Bos taurus ATP13A1, Cation-transporting ATPase

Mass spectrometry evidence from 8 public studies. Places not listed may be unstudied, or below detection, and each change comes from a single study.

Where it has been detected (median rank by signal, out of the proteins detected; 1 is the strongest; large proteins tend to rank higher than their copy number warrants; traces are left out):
  kidney — no. 1400 of 5200 (1 study)
  testis — no. 1600 of 4400 (1 study)
  arcuate nucleus — no. 1700 of 4300 (1 study)
  granulosa cells — no. 1700 of 4100 (1 study)
  MDBK cells (Bos taurus with Caprine alphaherpesvirus 1) — no. 1500 of 3100 (1 study)
  MDBK cells — no. 1500 of 3100 (1 study)
  cumulus cells — no. 1400 of 2100 (1 study)
  anterior pituitary — no. 1900 of 3800 (1 study)
  myoblasts — no. 3200 of 4800 (1 study)